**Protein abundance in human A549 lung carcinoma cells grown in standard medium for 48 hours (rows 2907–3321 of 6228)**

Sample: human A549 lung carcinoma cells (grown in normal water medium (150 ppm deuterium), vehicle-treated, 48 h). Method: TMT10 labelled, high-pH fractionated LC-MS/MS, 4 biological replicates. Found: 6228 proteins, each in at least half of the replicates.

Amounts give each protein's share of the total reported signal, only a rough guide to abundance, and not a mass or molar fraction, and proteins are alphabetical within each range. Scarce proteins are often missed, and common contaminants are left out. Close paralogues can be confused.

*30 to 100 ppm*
Aladin (AAAS); Alpha- and gamma-adaptin-binding protein p34 (AAGAB); AP2-associated protein kinase 1 (AAK1); Alanine--tRNA ligase, mitochondrial (AARS2); Palmitoyl-protein thioesterase ABHD10, mitochondrial (ABHD10); 3-ketoacyl-CoA thiolase, peroxisomal (ACAA1); Arf-GAP with coiled-coil, ANK repeat and PH domain-containing protein 2 (ACAP2); Aminoacylase-1 (ACY1); Acylphosphatase-1 (ACYP1); Adhesion G-protein coupled receptor G6 (ADGRG6); ADP-dependent glucokinase (ADPGK); Glycogen debranching enzyme (AGL); Anterior gradient protein 2 homolog (AGR2); Adenylate kinase 4, mitochondrial (AK4); Aldo-keto reductase family 1 member D1 (AKR1D1).
Amphoterin-induced protein 2 (AMIGO2); AP-2 complex subunit sigma (AP2S1); AP-3 complex subunit sigma-1 (AP3S1); ADP-ribosylation factor 6 (ARF6); Brefeldin A-inhibited guanine nucleotide-exchange protein 1 (ARFGEF1); Arfaptin-2 (ARFIP2); Rho guanine nucleotide exchange factor 18 (ARHGEF18); ADP-ribosylation factor-like protein 8B (ARL8B); Arylsulfatase L (ARSL); Arsenite methyltransferase (AS3MT); Acid ceramidase (ASAH1); Argininosuccinate lyase (ASL); ATPase family AAA domain-containing protein 2 (ATAD2); Arginyl-tRNA--protein transferase 1 (ATE1); Autophagy-related protein 16-1 (ATG16L1).
Ubiquitin-like modifier-activating enzyme ATG7 (ATG7); ATPase inhibitor, mitochondrial (ATP5IF1); Beta-1,4-galactosyltransferase 4 (B4GALT4); Pre-mRNA-splicing factor SPF27 (BCAS2); B-cell CLL/lymphoma 9-like protein (BCL9L); Mitochondrial chaperone BCS1 (BCS1L); Dehydrogenase/reductase SDR family member 6 (BDH2); TATA-binding protein-associated factor 172 (BTAF1); Mitotic checkpoint serine/threonine-protein kinase BUB1 beta (BUB1B); Protein BUD31 homolog (BUD31); Ester hydrolase C11orf54 (C11orf54); Probable cysteine--tRNA ligase, mitochondrial (CARS2); Carbonyl reductase [NADPH] 3 (CBR3); Chromobox protein homolog 8 (CBX8); Coiled-coil and C2 domain-containing protein 1A (CC2D1A).
Coiled-coil domain-containing protein 43 (CCDC43); Cyclin-K (CCNK); CD2 antigen cytoplasmic tail-binding protein 2 (CD2BP2); Leukocyte surface antigen CD47 (CD47); CD81 antigen (CD81); CD99 antigen-like protein 2 (CD99L2); Cell division cycle protein 16 homolog (CDC16); Cell division cycle protein 23 homolog (CDC23); Pre-mRNA-processing factor 17 (CDC40); Cdc42 effector protein 4 (CDC42EP4); Cyclin-dependent kinase 2 (CDK2); Cyclin-dependent kinase 6 (CDK6); Major centromere autoantigen B (CENPB); Centrosomal protein of 97 kDa (CEP97); Centrin-2 (CETN2).
Centrin-3 (CETN3); Cilia- and flagella-associated protein 20 (CFAP20); Mitochondrial intermembrane space import and assembly protein 40 (CHCHD4); Chitinase domain-containing protein 1 (CHID1); Protein cholesin (CHLSN); Charged multivesicular body protein 7 (CHMP7); Cold-inducible RNA-binding protein (CIRBP); C-Maf-inducing protein (CMIP); CCR4-NOT transcription complex subunit 10 (CNOT10); Protein canopy homolog 3 (CNPY3); COP9 signalosome complex subunit 6 (COPS6); COP9 signalosome complex subunit 7b (COPS7B); Atypical kinase COQ8B, mitochondrial (COQ8B); Oxygen-dependent coproporphyrinogen-III oxidase, mitochondrial (CPOX); Cleavage and polyadenylation specificity factor subunit 4 (CPSF4).
Cytokine receptor-like factor 3 (CRLF3); C-terminal-binding protein 1 (CTBP1); RNA polymerase II subunit A C-terminal domain phosphatase (CTDP1); CTTNBP2 N-terminal-like protein (CTTNBP2NL); Cullin-5 (CUL5); Pre-mRNA-splicing factor CWC22 homolog (CWC22); NADH-cytochrome b5 reductase 1 (CYB5R1); Lanosterol 14-alpha demethylase (CYP51A1); Dystroglycan 1 (DAG1); Lariat debranching enzyme (DBR1); DDB1- and CUL4-associated factor 7 (DCAF7); Deoxycytidine kinase (DCK); L-xylulose reductase (DCXR); Putative hydrolase DDAH2 (DDAH2); ATP-dependent RNA helicase DDX3Y (DDX3Y).
ATP-dependent RNA helicase DDX51 (DDX51); Deoxyribose-phosphate aldolase (DERA); Disks large homolog 1 (DLG1); Disks large-associated protein 4 (DLGAP4); Disks large-associated protein 5 (DLGAP5); DnaJ homolog subfamily C member 1 (DNAJC1); 2-(3-amino-3-carboxypropyl)histidine synthase subunit 2 (DPH2); Diphthine methyl ester synthase (DPH5); Dihydropyrimidinase-related protein 4 (DPYSL4); tRNA-dihydrouridine(20) synthase [NAD(P)+]-like (DUS2); Protein ECT2 (ECT2); Eukaryotic elongation factor 2 kinase (EEF2K); Peroxisomal bifunctional enzyme (EHHADH); Histone-lysine N-methyltransferase EHMT1 (EHMT1); Translation initiation factor eIF2B subunit beta (EIF2B2).
ELMO domain-containing protein 2 (ELMOD2); Elongator complex protein 2 (ELP2); Enolase-phosphatase E1 (ENOPH1); Epsin-2 (EPN2); Epidermal growth factor receptor substrate 15-like 1 (EPS15L1); General transcription and DNA repair factor IIH helicase/translocase subunit XPB (ERCC3); ETS domain-containing transcription factor ERF (ERF); Endoplasmic reticulum metallopeptidase 1 (ERMP1); Persulfide dioxygenase ETHE1, mitochondrial (ETHE1); Exocyst complex component 8 (EXOC8); Exosome complex component CSL4 (EXOSC1); Exosome complex component RRP4 (EXOSC2); Oxaloacetate tautomerase FAHD2A, mitochondrial (FAHD2A/FAHD2B); Protein FAM83G (FAM83G); Protein FAM83H (FAM83H).
Fanconi anemia group D2 protein (FANCD2); Tumor necrosis factor receptor superfamily member 6 (FAS); F-box only protein 3 (FBXO3); Mitochondrial fission 1 protein (FIS1); Filamin-C (FLNC); FYVE and coiled-coil domain-containing protein 1 (FYCO1); GA-binding protein alpha chain (GABPA); Glutamyl-tRNA(Gln) amidotransferase subunit B, mitochondrial (GATB); Gamma-glutamyl hydrolase (GGH); DNA replication complex GINS protein SLD5 (GINS4); ARF GTPase-activating protein GIT2 (GIT2); Alpha-galactosidase A (GLA); Cytokine-like nuclear factor N-PAC (GLYR1); Mannose-1-phosphate guanylyltransferase regulatory subunit alpha (GMPPA); Golgi membrane protein 1 (GOLM1).
Protein GOLM2 (GOLM2); Golgi SNAP receptor complex member 1 (GOSR1); G patch domain-containing protein 8 (GPATCH8); Glycerol-3-phosphate dehydrogenase 1-like protein (GPD1L); G-protein coupled receptor family C group 5 member C (GPRC5C); Phospholipid hydroperoxide glutathione peroxidase GPX4 (GPX4); Growth factor receptor-bound protein 10 (GRB10); Glycogen synthase kinase-3 alpha (GSK3A); Glutathione S-transferase Mu 3 (GSTM3); General transcription factor IIE subunit 1 (GTF2E1); General transcription factor 3C polypeptide 2 (GTF3C2); Glycogen [starch] synthase, muscle (GYS1); Very-long-chain (3R)-3-hydroxyacyl-CoA dehydratase 2 (HACD2); 2-hydroxyacyl-CoA lyase 1 (HACL1); Hydroxyacylglutathione hydrolase, mitochondrial (HAGH).
HEAT repeat-containing protein 6 (HEATR6); Protein HGH1 homolog (HGH1); High mobility group protein 20A (HMG20A); Hydroxymethylglutaryl-CoA lyase, mitochondrial (HMGCL); High mobility group nucleosome-binding domain-containing protein 3 (HMGN3); GTPase HRas (HRAS); Heat shock factor protein 1 (HSF1); Huntingtin-interacting protein K (HYPK); Isoamyl acetate-hydrolyzing esterase 1 homolog (IAH1); Inhibitor of Bruton tyrosine kinase (IBTK); Interferon-induced protein with tetratricopeptide repeats 5 (IFIT5); Intraflagellar transport protein 22 homolog (IFT22); Intraflagellar transport protein 27 homolog (IFT27); Interleukin-6 receptor subunit beta (IL6ST); Importin-11 (IPO11).
Ras GTPase-activating-like protein IQGAP3 (IQGAP3); Iron-responsive element-binding protein 2 (IREB2); 3-ketodihydrosphingosine reductase (KDSR); Kinesin-like protein KIF2C (KIF2C); Kinesin-like protein KIF3C (KIF3C); DNA/RNA-binding protein KIN17 (KIN); Importin subunit alpha-4 (KPNA3); Importin subunit alpha-7 (KPNA6); Protein KRI1 homolog (KRI1); Trans-3-hydroxy-L-proline dehydratase (L3HYPDH); Lysosome-associated membrane glycoprotein 1 (LAMP1); Ragulator complex protein LAMTOR1 (LAMTOR1); Leucine carboxyl methyltransferase 1 (LCMT1); RNA polymerase-associated protein LEO1 (LEO1); Legumain (LGMN).
Lethal(2) giant larvae protein homolog 1 (LLGL1); E3 ubiquitin-protein ligase LRSAM1 (LRSAM1); Leucine-rich repeat and WD repeat-containing protein 1 (LRWD1); U6 snRNA-associated Sm-like protein LSm6 (LSM6); E3 ubiquitin-protein ligase listerin (LTN1); Protein LTV1 homolog (LTV1); Acyl-protein thioesterase 2 (LYPLA2); E3 ubiquitin-protein transferase MAEA (MAEA); Microtubule-associated protein 1 light chain 3 alpha (MAP1LC3A/MAP1LC3B/MAP1LC3B2); Microtubule-associated protein 1S (MAP1S); Calcium uniporter protein, mitochondrial (MCU); N(6)-adenosine-methyltransferase catalytic subunit METTL3 (METTL3); Mitofusin-2 (MFN2); Glutathione S-transferase 3, mitochondrial (MGST3); [F-actin]-monooxygenase MICAL3 (MICAL3).
Calcium uptake protein 1, mitochondrial (MICU1); Target of rapamycin complex subunit LST8 (MLST8); Methylmalonyl-CoA mutase, mitochondrial (MMUT); DNA-3-methyladenine glycosylase (MPG); Myelin protein zero-like protein 1 (MPZL1); Large ribosomal subunit protein bL17m (MRPL17); Large ribosomal subunit protein uL18m (MRPL18); Large ribosomal subunit protein mL43 (MRPL43); Large ribosomal subunit protein mL48 (MRPL48); Large ribosomal subunit protein mL53 (MRPL53); Small ribosomal subunit protein bS1m (MRPS28); Translation initiation factor IF-2, mitochondrial (MTIF2); Nuclear receptor corepressor 1 (NCOR1); Nicastrin (NCSTN); Nucleoporin NDC1 (NDC1).
Protein NDRG1 (NDRG1); NADH dehydrogenase [ubiquinone] 1 alpha subcomplex subunit 7 (NDUFA7); Acyl carrier protein, mitochondrial (NDUFAB1); NADH dehydrogenase [ubiquinone] 1 beta subcomplex subunit 4 (NDUFB4); Nectin-2 (NECTIN2); Protein NEDD1 (NEDD1); Negative elongation factor A (NELFA); Neurofibromin (NF1); Merlin (NF2); Nuclear factor 1 C-type (NFIC); Nuclear factor NF-kappa-B p105 subunit (NFKB1); Cysteine desulfurase (NFS1); Nitric oxide-associated protein 1 (NOA1); Nucleolar MIF4G domain-containing protein 1 (NOM1); Neuronal pentraxin-1 (NPTX1).
Nuclear receptor-binding factor 2 (NRBF2); Non-structural maintenance of chromosomes element 1 homolog (NSMCE1); Non-structural maintenance of chromosomes element 3 homolog (NSMCE3); 5'(3')-deoxyribonucleotidase, cytosolic type (NT5C); NudC domain-containing protein 2 (NUDCD2); Diphosphoinositol polyphosphate phosphohydrolase 1 (NUDT3); Nucleolar and spindle-associated protein 1 (NUSAP1); Nuclear valosin-containing protein-like (NVL); Protein OS-9 (OS9); Osteoclast-stimulating factor 1 (OSTF1); Poly(ADP-ribose) glycohydrolase (PARG); Pre-B-cell leukemia transcription factor-interacting protein 1 (PBXIP1); Pre-mRNA cleavage complex 2 protein Pcf11 (PCF11); Protein disulfide-isomerase A5 (PDIA5); PDZ domain-containing protein 11 (PDZD11).
Prefoldin subunit 6 (PFDN6); Geranylgeranyl transferase type-1 subunit beta (PGGT1B); PH-interacting protein (PHIP); Phosphorylase b kinase regulatory subunit beta (PHKB); Phosphatidylinositol 4-kinase alpha (PI4KA); GPI-anchor transamidase component PIGS (PIGS); Plakophilin-3 (PKP3); Pleckstrin homology domain-containing family A member 6 (PLEKHA6); Plasminogen receptor (KT) (PLGRKT); Pogo transposable element with ZNF domain (POGZ); DNA polymerase alpha subunit B (POLA2); DNA-directed RNA polymerase II subunit RPB7 (POLR2G); DNA-directed RNA polymerases I, II, and III subunit RPABC5 (POLR2L); Periphilin-1 (PPHLN1); RelA-associated inhibitor (PPP1R13L).
Protein phosphatase 1 regulatory subunit 21 (PPP1R21); Neurabin-1 (PPP1R9A); Serine/threonine-protein phosphatase 6 regulatory subunit 1 (PPP6R1); Palmitoyl-protein thioesterase 1 (PPT1); 5'-AMP-activated protein kinase subunit gamma-1 (PRKAG1); Major prion protein (PRNP); Peroxiredoxin-like 2A (PRXL2A); Polypyrimidine tract-binding protein 3 (PTBP3); Prostaglandin reductase 2 (PTGR2); Tyrosine-protein phosphatase non-receptor type 6 (PTPN6); Transcriptional activator protein Pur-alpha (PURA); Apoptosis-associated speck-like protein containing a CARD (PYCARD); Pyrroline-5-carboxylate reductase 2 (PYCR2); Sulfhydryl oxidase 2 (QSOX2); Rab11 family-interacting protein 5 (RAB11FIP5).
Ras-related protein Rab-32 (RAB32); Ras-related protein Rab-5A (RAB5A); Rab-like protein 6 (RABL6); Ras-related protein Ral-B (RALB); Serine hydrolase RBBP9 (RBBP9); Ribokinase (RBKS); RNA-binding protein 47 (RBM47); RNA-binding motif, single-stranded-interacting protein 2 (RBMS2); RNA 3'-terminal phosphate cyclase-like protein (RCL1); Replication factor C subunit 4 (RFC4); Riboflavin kinase (RFK); Rapamycin-insensitive companion of mTOR (RICTOR); 2-iminobutanoate/2-iminopropanoate deaminase (RIDA); E3 ubiquitin-protein ligase RING1 (RING1); Serine/threonine-protein kinase RIO2 (RIOK2).
Ribosomal oxygenase 2 (RIOX2); E3 ubiquitin-protein ligase RNF14 (RNF14); RING finger protein 214 (RNF214); Protein XRP2 (RP2); Ribose-5-phosphate isomerase (RPIA); Ribonuclease P protein subunit p38 (RPP38); Regulation of nuclear pre-mRNA domain-containing protein 1B (RPRD1B); Active regulator of SIRT1 (RPS19BP1); Ras-related GTP-binding protein A (RRAGA/RRAGB); Probable ribosome biogenesis protein RLP24 (RSL24D1); RNA 3'-terminal phosphate cyclase (RTCA); Reticulon-1 (RTN1); Protein S100-A16 (S100A16); Splicing factor, arginine/serine-rich 19 (SCAF1); Secretory carrier-associated membrane protein 1 (SCAMP1).
Secretory carrier-associated membrane protein 2 (SCAMP2); Secretory carrier-associated membrane protein 4 (SCAMP4); Secernin-2 (SCRN2); Splicing regulator SDE2 (SDE2); Serine dehydratase-like (SDSL); Septin-6 (SEPTIN6); Glia-derived nexin (SERPINE2); Histone-lysine N-methyltransferase SETD7 (SETD7); Splicing factor 3B subunit 4 (SF3B4); Splicing factor 3B subunit 5 (SF3B5); Splicing factor 3B subunit 6 (SF3B6); Endophilin-B2 (SH3GLB2); NAD-dependent protein deacetylase sirtuin-1 (SIRT1); Mitochondrial glutamate carrier 1 (SLC25A22); Long-chain fatty acid transport protein 2 (SLC27A2).
Zinc transporter ZIP10 (SLC39A10); Metal cation symporter ZIP14 (SLC39A14); Mothers against decapentaplegic homolog 2 (SMAD2); Stromal membrane-associated protein 1 (SMAP1); SWI/SNF-related matrix-associated actin-dependent regulator of chromatin subfamily A containing DEAD/H box 1 (SMARCAD1); Structural maintenance of chromosomes protein 5 (SMC5); Nonsense-mediated mRNA decay factor SMG8 (SMG8); Vacuolar-sorting protein SNF8 (SNF8); U1 small nuclear ribonucleoprotein C (SNRPC); Nuclear autoantigen Sp-100 (SP100); Protein Spindly (SPDL1); Maspardin (SPG21); Kunitz-type protease inhibitor 2 (SPINT2); Splicing regulatory glutamine/lysine-rich protein 1 (SREK1); SLIT-ROBO Rho GTPase-activating protein 1 (SRGAP1).
SLIT-ROBO Rho GTPase-activating protein 2 (SRGAP2); Serine/arginine-rich splicing factor 5 (SRSF5); RNA polymerase II subunit A C-terminal domain phosphatase SSU72 (SSU72); Syntaxin-18 (STX18); Syntaxin-7 (STX7); Inactive C-alpha-formylglycine-generating enzyme 2 (SUMF2); Transcription elongation factor SPT4 (SUPT4H1); Surfeit locus protein 4 (SURF4); Supervillin (SVIL); Synaptogyrin-2 (SYNGR2); Synaptojanin-2-binding protein (SYNJ2BP); Synaptophysin-like protein 1 (SYPL1); TGF-beta-activated kinase 1 and MAP3K7-binding protein 1 (TAB1); Protein TASOR (TASOR); Ribosome quality control complex subunit TCF25 (TCF25).
T-complex protein 11-like protein 1 (TCP11L1); Transcriptional enhancer factor TEF-1 (TEAD1/TEAD4/TEAD3); Testis-expressed protein 264 (TEX264); Alpha-globin transcription factor CP2 (TFCP2); Tuftelin-interacting protein 11 (TFIP11); TGF-beta receptor type-1 (TGFBR1); 52 kDa repressor of the inhibitor of the protein kinase (THAP12); THO complex subunit 6 (THOC6); Mitochondrial import inner membrane translocase subunit Tim21 (TIMM21); Mitochondrial import inner membrane translocase subunit Tim9 (TIMM9); Metalloproteinase inhibitor 2 (TIMP2); Translation machinery-associated protein 16 (TMA16); Translation machinery-associated protein 7 (TMA7); Transmembrane protein 106B (TMEM106B); Transmembrane protein 230 (TMEM230).
Transmembrane protein 263 (TMEM263); Transmembrane protein 33 (TMEM33); Tumor necrosis factor alpha-induced protein 8 (TNFAIP8); Torsin-1A (TOR1A); Torsin-1B (TOR1B); Apoptosis-stimulating of p53 protein 2 (TP53BP2); EKC/KEOPS complex subunit TP53RK (TP53RK); TRIO and F-actin-binding protein (TRIOBP); Activating signal cointegrator 1 (TRIP4); Tetraspanin-4 (TSPAN4); Tetratricopeptide repeat protein 19, mitochondrial (TTC19); Transcription termination factor 2 (TTF2); Tubulin beta-2A chain (TUBB2A); Gamma-tubulin complex component 3 (TUBGCP3); Tuftelin (TUFT1).
Terminal uridylyltransferase 7 (TUT7); Ubiquitin-like modifier-activating enzyme 5 (UBA5); Ubiquitin-conjugating enzyme E2 C (UBE2C); Ubiquitin-conjugating enzyme E2 D1 (UBE2D1/UBE2D4); Ubiquitin-conjugating enzyme E2 G1 (UBE2G1); Ubiquitin-conjugating enzyme E2 Q1 (UBE2Q1); Ubiquitin-conjugating enzyme E2 R2 (UBE2R2); Ubiquitin-conjugating enzyme E2 variant 2 (UBE2V2); Ubiquitin conjugation factor E4 A (UBE4A); Putative E3 ubiquitin-protein ligase UBR7 (UBR7); Ubiquitin-conjugating enzyme E2 variant 3 (UEVLD); UDP-glucuronosyltransferase 1A7 (UGT1A7/UGT1A8/UGT1A10/…); Protein unc-119 homolog B (UNC119B); Uridine phosphorylase 1 (UPP1); Cytochrome b-c1 complex subunit 9 (UQCR10).
Uroporphyrinogen decarboxylase (UROD); Ubiquitin carboxyl-terminal hydrolase 11 (USP11); Ubiquitin carboxyl-terminal hydrolase 3 (USP3); U3 small nucleolar RNA-associated protein 25 homolog (UTP25); Spermatogenesis-defective protein 39 homolog (VIPAS39); Protein virilizer homolog (VIRMA); Vacuolar protein sorting-associated protein 16 homolog (VPS16); Vacuolar protein sorting-associated protein 18 homolog (VPS18); Vacuolar protein sorting-associated protein 28 homolog (VPS28); Vacuolar protein sorting-associated protein 33A (VPS33A); Putative WAS protein family homolog 3 (WASH3P/WASH2P/WASHC1); WD repeat-containing protein 48 (WDR48); 5'-3' exoribonuclease 1 (XRN1); Zinc finger CCCH domain-containing protein 7A (ZC3H7A); Zinc finger CCCH-type antiviral protein 1-like (ZC3HAV1L).
AN1-type zinc finger protein 6 (ZFAND6); Zinc finger MYM-type protein 3 (ZMYM3); MYND-type zinc finger-containing chromatin reader ZMYND8 (ZMYND8); Zinc finger protein 281 (ZNF281); Zinc finger protein 706 (ZNF706); Zinc finger protein 765 (ZNF765/ZNF468/ZNF28/…); Zinc finger protein 800 (ZNF800); Zinc-regulated GTPase metalloprotein activator 1A (ZNG1A); Zinc finger protein ZPR1 (ZPR1); Protein zwilch homolog (ZWILCH).